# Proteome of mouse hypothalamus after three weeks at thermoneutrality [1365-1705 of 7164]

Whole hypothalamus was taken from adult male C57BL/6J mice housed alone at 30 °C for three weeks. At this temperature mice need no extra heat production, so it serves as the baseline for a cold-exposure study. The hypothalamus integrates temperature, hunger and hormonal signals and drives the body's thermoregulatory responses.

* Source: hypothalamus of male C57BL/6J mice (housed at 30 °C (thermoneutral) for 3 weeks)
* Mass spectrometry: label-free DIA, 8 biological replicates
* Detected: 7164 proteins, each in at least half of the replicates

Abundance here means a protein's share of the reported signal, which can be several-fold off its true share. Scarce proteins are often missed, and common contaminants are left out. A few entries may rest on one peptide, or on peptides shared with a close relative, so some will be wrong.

| Symbol | Protein | Share (ppm) |
| --- | --- | --- |
| Nfs1 | Cysteine desulfurase | 79 |
| Fkbp3 | Peptidyl-prolyl cis-trans isomerase FKBP3 | 79 |
| Psmc2 | 26S proteasome regulatory subunit 7 | 79 |
| Anp32b | Acidic leucine-rich nuclear phosphoprotein 32 family member B | 79 |
| Naxd | ATP-dependent (S)-NAD(P)H-hydrate dehydratase | 79 |
| Sgpl1 | Sphingosine-1-phosphate lyase 1 | 79 |
| Gabra2/Gabra3/Gabra1 | Gamma-aminobutyric acid receptor subunit alpha-2 | 79 |
| Nono | Non-POU domain-containing octamer-binding protein | 79 |
| Ddx3x | ATP-dependent RNA helicase DDX3X | 79 |
| Dnajc11 | DnaJ homolog subfamily C member 11 | 79 |
| Sri | Sorcin | 79 |
| Sgta | Small glutamine-rich tetratricopeptide repeat-containing protein alpha | 79 |
| Tln2 | Talin-2 | 78 |
| Acsf2 | Medium-chain acyl-CoA ligase ACSF2, mitochondrial | 78 |
| Washc3 | WASH complex subunit 3 | 78 |
| Mtch1 | Mitochondrial carrier homolog 1 | 78 |
| Rheb | GTP-binding protein Rheb | 78 |
| Clasp2 | CLIP-associating protein 2 | 78 |
| Prmt5 | Protein arginine N-methyltransferase 5 | 78 |
| Itgb1 | Integrin beta-1 | 78 |
| Gal | Galanin peptides | 78 |
| Dctn6 | Dynactin subunit 6 | 78 |
| Klc1/Klc2 | Kinesin light chain 1 | 78 |
| Kif5b | Kinesin-1 heavy chain | 78 |
| Psmd1 | 26S proteasome non-ATPase regulatory subunit 1 | 77 |
| Abl2 | Tyrosine-protein kinase ABL2 | 77 |
| Hmgn2 | Non-histone chromosomal protein HMG-17 | 77 |
| Nap1l4 | Nucleosome assembly protein 1-like 4 | 77 |
| Pa2g4 | Proliferation-associated protein 2G4 | 77 |
| Farp1 | FERM, ARHGEF and pleckstrin domain-containing protein 1 | 77 |
| Vma21 | Vacuolar ATPase assembly integral membrane protein Vma21 | 77 |
| Hcn2 | Potassium/sodium hyperpolarization-activated cyclic nucleotide-gated channel 2 | 77 |
| Cops5 | COP9 signalosome complex subunit 5 | 77 |
| Dcaf10 | DDB1- and CUL4-associated factor 10 | 77 |
| Daam1 | Disheveled-associated activator of morphogenesis 1 | 77 |
| Pnpo | Pyridoxine-5'-phosphate oxidase | 77 |
| Atp2b4 | Plasma membrane calcium-transporting ATPase 4 | 77 |
| Rmdn3 | Regulator of microtubule dynamics protein 3 | 76 |
| Btf3l4 | Transcription factor BTF3 homolog 4 | 76 |
| Sncg | Gamma-synuclein | 76 |
| Entpd2 | Ectonucleoside triphosphate diphosphohydrolase 2 | 76 |
| Gsk3a/Gsk3b | Glycogen synthase kinase-3 alpha | 76 |
| S100a6 | Protein S100-A6 | 76 |
| Msn/Rdx | Moesin | 76 |
| Kcnab2 | Voltage-gated potassium channel subunit beta-2 | 76 |
| Akap12 | A-kinase anchor protein 12 | 76 |
| Decr1 | 2,4-dienoyl-CoA reductase [(3E)-enoyl-CoA-producing], mitochondrial | 76 |
| Hnrnph2 | Heterogeneous nuclear ribonucleoprotein H2 | 75 |
| Mtx2 | Metaxin-2 | 75 |
| Gpx4 | Phospholipid hydroperoxide glutathione peroxidase GPX4 | 75 |
| Acad9 | Complex I assembly factor ACAD9, mitochondrial | 75 |
| Tpd52 | Tumor protein D52 | 75 |
| Ddx3y/Ddx3x | ATP-dependent RNA helicase DDX3Y | 75 |
| Mien1 | Migration and invasion enhancer 1 | 75 |
| Mthfd1 | C-1-tetrahydrofolate synthase, cytoplasmic | 75 |
| Tmx2 | Thioredoxin-related transmembrane protein 2 | 75 |
| Chd5/Chd4 | Chromodomain-helicase-DNA-binding protein 5 | 75 |
| Nlgn2 | Neuroligin-2 | 75 |
| Rpl14 | Large ribosomal subunit protein eL14 | 74 |
| Rpl13a | Large ribosomal subunit protein uL13 | 74 |
| Iqsec1 | IQ motif and SEC7 domain-containing protein 1 | 74 |
| Psmb5 | Proteasome subunit beta type-5 | 74 |
| Mat2b | Methionine adenosyltransferase 2 subunit beta | 74 |
| Syt2 | Synaptotagmin-2 | 74 |
| Denr | Density-regulated protein | 74 |
| Hsdl1 | Inactive hydroxysteroid dehydrogenase-like protein 1 | 74 |
| Abhd12 | Lysophosphatidylserine lipase ABHD12 | 74 |
| Crip1 | Cysteine-rich protein 1 | 74 |
| Stk39 | STE20/SPS1-related proline-alanine-rich protein kinase | 74 |
| M6pr | Cation-dependent mannose-6-phosphate receptor | 73 |
| Ndufaf2 | NADH dehydrogenase [ubiquinone] 1 alpha subcomplex assembly factor 2 | 73 |
| Mtnd4 | NADH-ubiquinone oxidoreductase chain 4 | 73 |
| Anxa3 | Annexin A3 | 73 |
| Akap7 | A-kinase anchor protein 7 isoform gamma | 73 |
| Rab27b | Ras-related protein Rab-27B | 73 |
| Dnaja1 | DnaJ homolog subfamily A member 1 | 73 |
| Mff | Mitochondrial fission factor | 73 |
| Nt5dc3 | 5'-nucleotidase domain-containing protein 3 | 73 |
| Smap2 | Stromal membrane-associated protein 2 | 73 |
| Ppif | Peptidyl-prolyl cis-trans isomerase F, mitochondrial | 73 |
| Slc6a17 | Sodium-dependent neutral amino acid transporter SLC6A17 | 73 |
| Rps29 | Small ribosomal subunit protein uS14 | 72 |
| Nudt10/Nudt11 | Diphosphoinositol polyphosphate phosphohydrolase 3-alpha | 72 |
| Tmed10 | Transmembrane emp24 domain-containing protein 10 | 72 |
| Scg5 | Neuroendocrine protein 7B2 | 72 |
| Cops7a | COP9 signalosome complex subunit 7a | 72 |
| Ndufa11 | NADH dehydrogenase [ubiquinone] 1 alpha subcomplex subunit 11 | 72 |
| Pdap1 | 28 kDa heat- and acid-stable phosphoprotein | 72 |
| Cdc37 | Hsp90 co-chaperone Cdc37 | 72 |
| Cmtm4 | CKLF-like MARVEL transmembrane domain-containing protein 4 | 72 |
| Sult4a1 | Sulfotransferase 4A1 | 72 |
| Numbl | Numb-like protein | 72 |
| Slc44a1 | Choline transporter-like protein 1 | 72 |
| Snrpg | Small nuclear ribonucleoprotein G | 72 |
| Eif2s2 | Eukaryotic translation initiation factor 2 subunit 2 | 72 |
| Scn1a/Scn3a/Scn2a/… | Sodium channel protein type 1 subunit alpha | 72 |
| Cab39 | Calcium-binding protein 39 | 72 |
| Abhd10 | Palmitoyl-protein thioesterase ABHD10, mitochondrial | 72 |
| Adss1 | Adenylosuccinate synthetase isozyme 1 | 72 |
| Pak3/Pak2 | Serine/threonine-protein kinase PAK 3 | 72 |
| Kiaa0513 | Uncharacterized protein KIAA0513 | 72 |
| Mydgf | Myeloid-derived growth factor | 72 |
| Clasp1/Clasp2 | CLIP-associating protein 1 | 71 |
| Gng10 | Guanine nucleotide-binding protein G(I)/G(S)/G(O) subunit gamma-10 | 71 |
| Sdr39u1 | Epimerase family protein SDR39U1 | 71 |
| Coq8b | Atypical kinase COQ8B, mitochondrial | 71 |
| Ppp1r2 | Protein phosphatase inhibitor 2 | 71 |
| Cnnm2 | Metal transporter CNNM2 | 71 |
| Mib2 | E3 ubiquitin-protein ligase MIB2 | 71 |
| Serpinh1 | Serpin H1 | 71 |
| Lrrc57 | Leucine-rich repeat-containing protein 57 | 71 |
| Eif2s1 | Eukaryotic translation initiation factor 2 subunit 1 | 71 |
| Cntnap2 | Contactin-associated protein-like 2 | 71 |
| Pex5l | PEX5-related protein | 71 |
| Mtcl3 | Microtubule cross-linking factor 3 | 71 |
| Vamp1 | Vesicle-associated membrane protein 1 | 70 |
| Mat2a | S-adenosylmethionine synthase isoform type-2 | 70 |
| Nif3l1 | NIF3-like protein 1 | 70 |
| Ogt | UDP-N-acetylglucosamine--peptide N-acetylglucosaminyltransferase 110 kDa subunit | 70 |
| Prxl2b | Prostamide/prostaglandin F synthase | 70 |
| Twf1 | Twinfilin-1 | 70 |
| Asns | Asparagine synthetase [glutamine-hydrolyzing] | 70 |
| Gng13 | Guanine nucleotide-binding protein G(I)/G(S)/G(O) subunit gamma-13 | 70 |
| Fbll1 | RNA 2'-O-methyltransferase FBLL1 | 70 |
| Tom1 | Target of Myb1 membrane trafficking protein | 70 |
| Rap1gap | Rap1 GTPase-activating protein 1 | 70 |
| Pdcd10 | Programmed cell death protein 10 | 70 |
| Pspc1/Nono | Paraspeckle component 1 | 70 |
| Chl1 | Neural cell adhesion molecule L1-like protein | 70 |
| Git1 | ARF GTPase-activating protein GIT1 | 70 |
| Hmga1 | High mobility group protein HMG-I/HMG-Y | 70 |
| Rpl35a | Large ribosomal subunit protein eL33 | 70 |
| Etfdh | Electron transfer flavoprotein-ubiquinone oxidoreductase, mitochondrial | 69 |
| Tmpo | Lamina-associated polypeptide 2, isoforms beta/delta/epsilon/gamma | 69 |
| Gnl1 | Guanine nucleotide-binding protein-like 1 | 69 |
| Kif21b/Kif21a | Kinesin-like protein KIF21B | 69 |
| Lonp1 | Lon protease homolog, mitochondrial | 69 |
| Lrrc47 | Leucine-rich repeat-containing protein 47 | 69 |
| Cul1 | Cullin-1 | 69 |
| Tfam | Transcription factor A, mitochondrial | 69 |
| Prpf8 | Pre-mRNA-processing-splicing factor 8 | 69 |
| Kctd3 | BTB/POZ domain-containing protein KCTD3 | 69 |
| Mlec | Malectin | 69 |
| Camk4 | Calcium/calmodulin-dependent protein kinase type IV | 69 |
| Rbm12 | RNA-binding protein 12 | 69 |
| Usp19 | Ubiquitin carboxyl-terminal hydrolase 19 | 69 |
| Lta4h | Leukotriene A-4 hydrolase | 69 |
| Ndufa1 | NADH dehydrogenase [ubiquinone] 1 alpha subcomplex subunit 1 | 69 |
| Rpl36 | Large ribosomal subunit protein eL36 | 69 |
| Abi1 | Abl interactor 1 | 69 |
| Usp9x | Ubiquitin carboxyl-terminal hydrolase 9X | 69 |
| Rbm42 | RNA-binding protein 42 | 68 |
| Prph/Vim | Peripherin | 68 |
| Nck1 | SH2/SH3 adapter protein Nck1 | 68 |
| Arrb1 | Beta-arrestin-1 | 68 |
| Mthfd1l | Monofunctional C1-tetrahydrofolate synthase, mitochondrial | 68 |
| Map1s | Microtubule-associated protein 1S | 68 |
| Slc24a2 | Sodium/potassium/calcium exchanger 2 | 68 |
| Slc7a6/Slc7a5 | Y+L amino acid transporter 2 | 68 |
| Bola2 | BolA-like protein 2 | 68 |
| Mcts1 | Malignant T-cell-amplified sequence 1 | 68 |
| Snx2 | Sorting nexin-2 | 68 |
| Rpl38 | Large ribosomal subunit protein eL38 | 68 |
| Slc25a1 | Tricarboxylate transport protein, mitochondrial | 68 |
| Ppfia3 | Liprin-alpha-3 | 68 |
| Gstz1 | Maleylacetoacetate isomerase | 68 |
| Stxbp3 | Syntaxin-binding protein 3 | 68 |
| Tsc22d2/Tsc22d1 | TSC22 domain family protein 2 | 68 |
| Nit2 | Omega-amidase NIT2 | 67 |
| Tmed9 | Transmembrane emp24 domain-containing protein 9 | 67 |
| Sec14l2 | SEC14-like protein 2 | 67 |
| Zfp69 | Zinc finger protein 69 | 67 |
| Kras | GTPase KRas | 67 |
| Spcs1 | Signal peptidase complex subunit 1 | 67 |
| Rhot1 | Mitochondrial Rho GTPase 1 | 67 |
| Rpl24 | Large ribosomal subunit protein eL24 | 67 |
| Sf3a3 | Splicing factor 3A subunit 3 | 67 |
| Camk1d/Camk1 | Calcium/calmodulin-dependent protein kinase type 1D | 67 |
| Nudt4/Nudt3 | Diphosphoinositol polyphosphate phosphohydrolase 2 | 67 |
| Calu | Calumenin | 67 |
| Pdk1 | [Pyruvate dehydrogenase (acetyl-transferring)] kinase isozyme 1, mitochondrial | 67 |
| Psmd14 | 26S proteasome non-ATPase regulatory subunit 14 | 67 |
| Gpr158 | Metabotropic glycine receptor | 67 |
| Ftl1 | Ferritin light chain 1 | 67 |
| Ddx1 | ATP-dependent RNA helicase DDX1 | 67 |
| Psmd13 | 26S proteasome non-ATPase regulatory subunit 13 | 67 |
| Pmm1 | Phosphomannomutase 1 | 67 |
| Mesd | LRP chaperone MESD | 66 |
| Sugt1 | Protein SGT1 homolog | 66 |
| Ssr1 | Translocon-associated protein subunit alpha | 66 |
| Lcp1/Pls3 | Plastin-2 | 66 |
| Hsd17b12 | Very-long-chain 3-oxoacyl-CoA reductase | 66 |
| Dbt | Lipoamide acyltransferase component of branched-chain alpha-keto acid dehydrogenase complex, mitochondrial | 66 |
| Rab5b | Ras-related protein Rab-5B | 66 |
| Dbnl | Drebrin-like protein | 66 |
| Wasf3 | Actin-binding protein WASF3 | 66 |
| Acadm | Medium-chain specific acyl-CoA dehydrogenase, mitochondrial | 66 |
| Sparc | SPARC | 66 |
| Nebl | LIM zinc-binding domain-containing Nebulette | 66 |
| Slc7a14 | Solute carrier family 7 member 14 | 66 |
| Coro2b | Coronin-2B | 66 |
| Myo18a | Unconventional myosin-XVIIIa | 66 |
| Ncs1 | Neuronal calcium sensor 1 | 66 |
| Cdv3 | Protein CDV3 | 66 |
| Pithd1 | PITH domain-containing protein 1 | 66 |
| Elavl2/Elavl3/Elavl4 | ELAV-like protein 2 | 66 |
| Cmas | N-acylneuraminate cytidylyltransferase | 66 |
| Cul3 | Cullin-3 | 66 |
| Cask | Peripheral plasma membrane protein CASK | 65 |
| Snx1 | Sorting nexin-1 | 65 |
| Nagk | N-acetyl-D-glucosamine kinase | 65 |
| Ipo7 | Importin-7 | 65 |
| Pck2 | Phosphoenolpyruvate carboxykinase [GTP], mitochondrial | 65 |
| Nptx1 | Neuronal pentraxin-1 | 65 |
| Chp1 | Calcineurin B homologous protein 1 | 65 |
| Psmb3 | Proteasome subunit beta type-3 | 65 |
| Dhrs1 | Dehydrogenase/reductase SDR family member 1 | 65 |
| Slc25a25 | Mitochondrial adenyl nucleotide antiporter SLC25A25 | 65 |
| Tmx3 | Protein disulfide-isomerase TMX3 | 65 |
| Glrx5 | Glutaredoxin-related protein 5, mitochondrial | 65 |
| Eri3 | ERI1 exoribonuclease 3 | 65 |
| Apmap | Adipocyte plasma membrane-associated protein | 65 |
| Gmpr2/Gmpr | GMP reductase 2 | 65 |
| Septin2 | Septin-2 | 65 |
| Snd1 | Staphylococcal nuclease domain-containing protein 1 | 65 |
| Pitpnm1 | Membrane-associated phosphatidylinositol transfer protein 1 | 65 |
| Alg2 | Alpha-1,3/1,6-mannosyltransferase ALG2 | 65 |
| Copa | Coatomer subunit alpha | 65 |
| Tmx1 | Thioredoxin-related transmembrane protein 1 | 65 |
| Ap3d1 | AP-3 complex subunit delta-1 | 64 |
| Bpgm | Bisphosphoglycerate mutase | 64 |
| Vps33a | Vacuolar protein sorting-associated protein 33A | 64 |
| Cmpk2 | UMP-CMP kinase 2, mitochondrial | 64 |
| Nampt | Nicotinamide phosphoribosyltransferase | 64 |
| Map2k4 | Dual specificity mitogen-activated protein kinase kinase 4 | 64 |
| Erp44 | Endoplasmic reticulum resident protein 44 | 64 |
| Ppp2r5c/Ppp2r5e/Ppp2r5b | Serine/threonine-protein phosphatase 2A 56 kDa regulatory subunit gamma isoform | 64 |
| Ppp1r21 | Protein phosphatase 1 regulatory subunit 21 | 64 |
| Eif3k | Eukaryotic translation initiation factor 3 subunit K | 64 |
| Adissp | Adipose-secreted signaling protein | 64 |
| Ctnnd2 | Catenin delta-2 | 64 |
| Safb/Safb2 | Scaffold attachment factor B1 | 64 |
| Exoc4 | Exocyst complex component 4 | 64 |
| Pgrmc2 | Membrane-associated progesterone receptor component 2 | 64 |
| Hmox2 | Heme oxygenase 2 | 64 |
| Banp | Protein BANP | 63 |
| Mob4 | MOB-like protein phocein | 63 |
| Pi4ka | Phosphatidylinositol 4-kinase alpha | 63 |
| Ruvbl2 | RuvB-like 2 | 63 |
| Gng11 | Guanine nucleotide-binding protein G(I)/G(S)/G(O) subunit gamma-11 | 63 |
| Dnaja3 | DnaJ homolog subfamily A member 3, mitochondrial | 63 |
| Wdr7 | WD repeat-containing protein 7 | 63 |
| Copz2 | Coatomer subunit zeta-2 | 63 |
| App | Amyloid-beta precursor protein | 63 |
| Sgsm1 | Small G protein signaling modulator 1 | 63 |
| Crocc | Rootletin | 63 |
| Arhgef7 | Rho guanine nucleotide exchange factor 7 | 63 |
| Iqsec3/Iqsec2/Iqsec1 | IQ motif and SEC7 domain-containing protein 3 | 63 |
| Polg2 | DNA polymerase subunit gamma-2 | 63 |
| Nol3 | Nucleolar protein 3 | 63 |
| Grk3/Grk2 | G protein-coupled receptor kinase 3 | 63 |
| Mrpl15 | Large ribosomal subunit protein uL15m | 63 |
| U2af2 | Splicing factor U2AF 65 kDa subunit | 62 |
| RTRAF | RNA transcription, translation and transport factor protein | 62 |
| Ptpra | Receptor-type tyrosine-protein phosphatase alpha | 62 |
| Ttr | Transthyretin | 62 |
| Eif4a1 | Eukaryotic initiation factor 4A-I | 62 |
| Wipf2 | WAS/WASL-interacting protein family member 2 | 62 |
| Eif3c | Eukaryotic translation initiation factor 3 subunit C | 62 |
| Snrpa/Snrpb2 | U1 small nuclear ribonucleoprotein A | 62 |
| Lman2 | Vesicular integral-membrane protein VIP36 | 62 |
| Kbtbd11 | Kelch repeat and BTB domain-containing protein 11 | 62 |
| Sorbs2 | Sorbin and SH3 domain-containing protein 2 | 62 |
| Echdc1 | Ethylmalonyl-CoA decarboxylase | 62 |
| Supv3l1 | ATP-dependent RNA helicase SUPV3L1, mitochondrial | 62 |
| Rasal1 | RasGAP-activating-like protein 1 | 62 |
| Hexb | Beta-hexosaminidase subunit beta | 62 |
| Dgka | Diacylglycerol kinase alpha | 62 |
| Cmbl | Carboxymethylenebutenolidase homolog | 62 |
| Macf1 | Microtubule-actin cross-linking factor 1, isoforms 1/2/3/4 | 62 |
| Synj2bp | Synaptojanin-2-binding protein | 62 |
| Rtcb | RNA-splicing ligase RtcB homolog | 62 |
| Trim3 | Tripartite motif-containing protein 3 | 62 |
| Rdx | Radixin | 62 |
| Grk2 | Beta-adrenergic receptor kinase 1 | 61 |
| Slc44a2 | Choline transporter-like protein 2 | 61 |
| Prkd1 | Serine/threonine-protein kinase D1 | 61 |
| Gabrb2 | Gamma-aminobutyric acid receptor subunit beta-2 | 61 |
| Vars1 | Valine--tRNA ligase | 61 |
| Cops8 | COP9 signalosome complex subunit 8 | 61 |
| Camk1 | Calcium/calmodulin-dependent protein kinase type 1 | 61 |
| Atp6ap2 | Renin receptor | 61 |
| Kctd12 | BTB/POZ domain-containing protein KCTD12 | 61 |
| Pde2a | cGMP-dependent 3',5'-cyclic phosphodiesterase | 61 |
| Rpl29 | Large ribosomal subunit protein eL29 | 61 |
| Psmd3 | 26S proteasome non-ATPase regulatory subunit 3 | 61 |
| Psmd9 | 26S proteasome non-ATPase regulatory subunit 9 | 61 |
| Trap1 | Heat shock protein 75 kDa, mitochondrial | 61 |
| Bcap31 | B-cell receptor-associated protein 31 | 61 |
| Iqsec2/Iqsec1 | IQ motif and SEC7 domain-containing protein 2 | 61 |
| Tmem35a | Novel acetylcholine receptor chaperone | 61 |
| Pkia | cAMP-dependent protein kinase inhibitor alpha | 61 |
| Timm22 | Mitochondrial import inner membrane translocase subunit Tim22 | 61 |
| Sgtb | Small glutamine-rich tetratricopeptide repeat-containing protein beta | 61 |
| Mpi | Mannose-6-phosphate isomerase | 61 |
| Ddx6 | Probable ATP-dependent RNA helicase DDX6 | 61 |
| Caprin1 | Caprin-1 | 61 |
| Nudt21 | Cleavage and polyadenylation specificity factor subunit 5 | 61 |
| Pak2 | Serine/threonine-protein kinase PAK 2 | 60 |
| Atg7 | Ubiquitin-like modifier-activating enzyme ATG7 | 60 |
| Cul5 | Cullin-5 | 60 |
| Myo5b/Myo5a | Unconventional myosin-Vb | 60 |
| Rnf14 | E3 ubiquitin-protein ligase RNF14 | 60 |
| Asl | Argininosuccinate lyase | 60 |
| Rab39b | Ras-related protein Rab-39B | 60 |
| Prrt2 | Proline-rich transmembrane protein 2 | 60 |
| Oxt | Oxytocin-neurophysin 1 | 60 |
| Asah1 | Acid ceramidase | 60 |
| Exog | Nuclease EXOG, mitochondrial | 60 |
| Snta1 | Alpha-1-syntrophin | 60 |
| Pcyox1 | Prenylcysteine oxidase 1 | 60 |
| Rab6b | Ras-related protein Rab-6B | 60 |
| Plcxd3 | PI-PLC X domain-containing protein 3 | 60 |
| Crkl | Crk-like protein | 60 |
| Gabra1 | Gamma-aminobutyric acid receptor subunit alpha-1 | 60 |
| Ablim2 | Actin-binding LIM protein 2 | 60 |
| Lsm3 | U6 snRNA-associated Sm-like protein LSm3 | 60 |
| Adprh | ADP-ribosylhydrolase ARH1 | 60 |
| Nrxn3/Nrxn1 | Neurexin-3 | 59 |
| Aco1 | Cytoplasmic aconitate hydratase | 59 |
| Igsf1 | Immunoglobulin superfamily member 1 | 59 |
| H2ac21 | Histone H2A type 2-B | 59 |
| Lamp2 | Lysosome-associated membrane glycoprotein 2 | 59 |
| Tomm7 | Mitochondrial import receptor subunit TOM7 homolog | 59 |
| Eml2 | Echinoderm microtubule-associated protein-like 2 | 59 |
| Lnpk | Endoplasmic reticulum junction formation protein lunapark | 59 |
| Tpp2 | Tripeptidyl-peptidase 2 | 59 |
| Armc10 | Armadillo repeat-containing protein 10 | 59 |
| Vps4b/Vps4a | Vacuolar protein sorting-associated protein 4B | 59 |
| Ubfd1 | Ubiquitin domain-containing protein UBFD1 | 59 |
| Cnr1 | Cannabinoid receptor 1 | 59 |